Tcf7l2 Transcription factor 7-like 2 in Mus musculus

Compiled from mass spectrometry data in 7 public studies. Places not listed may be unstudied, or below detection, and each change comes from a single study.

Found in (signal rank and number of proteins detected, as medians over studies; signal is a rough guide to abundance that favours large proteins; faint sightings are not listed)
- Paneth cells (Mus musculus with Salmonella enterica)	no. 3100 of 4600 (1 study)
- muscle stem cells	no. 4300 of 6900 (1 study)
- colon epithelial cells	no. 4800 of 7700 (1 study)

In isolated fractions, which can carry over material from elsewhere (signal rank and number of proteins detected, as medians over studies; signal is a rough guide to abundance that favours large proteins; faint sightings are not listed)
- liver, nuclear extract	no. 1600 of 6500 (1 study)
- kidney, nuclear extract	no. 2100 of 7200 (1 study)

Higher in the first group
- CDAHFD vs regular chow, in liver of mice: 1.6-fold (n=6)

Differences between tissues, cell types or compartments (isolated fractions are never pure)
- lung vs liver, ZT7, in Mus musculus nuclear extract: 1.8-fold lower (n=3)

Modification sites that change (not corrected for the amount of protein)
- S154 phosphorylation (Q924A0): TNF vs untreated, both insulin-stimulated, in mouse 3T3-L1 adipocytes differentiated in culture: 1.5-fold lower (n=4)
- S154 phosphorylation (Q924A0): HBSS starvation (1 h) vs fed DMEM, in ULK1-re-expressing cells, in ULK1/ULK2 double knockout mouse embryonic fibroblasts: 1.9-fold lower (n=5)